**Escherichia coli evgA (DNA-binding transcriptional activator EvgA)**

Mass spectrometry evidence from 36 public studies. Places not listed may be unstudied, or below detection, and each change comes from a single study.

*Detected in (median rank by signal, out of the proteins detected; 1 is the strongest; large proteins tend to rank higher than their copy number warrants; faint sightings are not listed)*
- cultured cells (Escherichia coli with Escherichia virus T7)  #770 of 2700 (1 study)
- biofilm  #780 of 2400 (1 study)
- cultured cells (Escherichia coli with Eggerthella lenta)  #800 of 1300 (1 study)
- cultured cells  #1000 of 2100 (30 studies, middle half 910 to 1200)
- cultured cells (Escherichia coli with Escherichia phage hildybeyeler)  #1100 of 2400 (1 study)

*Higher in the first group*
- CP4-57 prophage deletion vs wild type, mid-log in LB — Escherichia coli BW25113 cultures — 1.8× (n=3)
- ssrA deletion vs wild type, mid-log in LB — Escherichia coli BW25113 cultures — 1.9× (n=3)
- CP4-57 prophage deletion vs wild type, mid-log in LB — Escherichia coli MG1655 cultures — 1.8× (n=3)
- ssrA deletion vs wild type, mid-log in LB — Escherichia coli MG1655 cultures — 1.7× (n=3)
- early stationary phase vs exponential phase — Escherichia coli K-12 DH5α cells grown in M9LB medium — 1.6× (n=3)
- tusA deletion vs wild type — Escherichia coli BW25113 cells grown anaerobically in LB with nitrate — 1.5× (n=3)
- glucose plus casamino acids vs glucose only, wild type — Escherichia coli BW25113 cells grown in M9 minimal medium — 1.6× (n=3)
- glucose plus casamino acids vs glucose only, argR deletion — Escherichia coli BW25113 cells grown in M9 minimal medium — 2× (n=3)
- glucose plus casamino acids vs glucose only, strain LY177 — Escherichia coli cells grown in M9 minimal medium — 1.8× (n=3)
- tolC ybjP double deletion vs wild type, exponential phase — Escherichia coli BW25113 cells grown in Mueller Hinton broth, exponential phase — 1.8× (n=3)

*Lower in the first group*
- dnaKJ and lon deletion vs wild type — Escherichia coli MG1655 cells grown in LB — 2× (n=2)
- editing-deficient IleRS vs wild-type IleRS, both with clpB deletion and valine added — Escherichia coli K-12 cells — 2× (n=4)
- editing-deficient IleRS vs wild-type IleRS, both with clpB deletion and norvaline added — Escherichia coli K-12 cells — 3.7× (n=4)
- valine added vs no addition, editing-deficient IleRS with clpB deletion — Escherichia coli K-12 cells — 2.1× (n=4)
- norvaline added vs no addition, editing-deficient IleRS with clpB deletion — Escherichia coli K-12 cells — 2.7× (n=4); this study has 2 more such comparisons
- human serum vs RPMI medium, 2 h — Escherichia coli clinical strain MS14387 cells — 1.6× (n=6)
- exponential phase vs lag phase — Escherichia coli K-12 DH5α cells grown in M9LB medium — 1.4× (n=3)
- sdsR deletion vs wild type — Escherichia coli K-12 MG1655 cells grown in Gutnick minimal medium and nitrogen-starved for 24 h — 2.4× (n=3)
- nitroxoline-resistant mutant M1 vs wild type — Escherichia coli ATCC 25922 grown to early stationary phase in Mueller-Hinton broth — quantified only in wild type (n=4)
- nitroxoline-resistant mutant M10 vs wild type — Escherichia coli ATCC 25922 grown to early stationary phase in Mueller-Hinton broth — quantified only in wild type (n=4)
- corramycin (0.125x MIC) vs DMSO — Escherichia coli ATCC 25922 cells grown in LB to early stationary phase — 2× (n=4)